## Daphnia magna APZ42_031729 – Putative Acidic leucine-rich nuclear phosphoprotein 32 family member A

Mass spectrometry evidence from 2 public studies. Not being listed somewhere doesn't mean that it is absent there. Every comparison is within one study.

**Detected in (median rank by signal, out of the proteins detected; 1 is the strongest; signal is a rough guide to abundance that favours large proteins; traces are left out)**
gut | no. 1000 of 5000 (1 study)
whole body | no. 1100 of 4400 (1 study)
whole organism | no. 1000 of 2300 (1 study)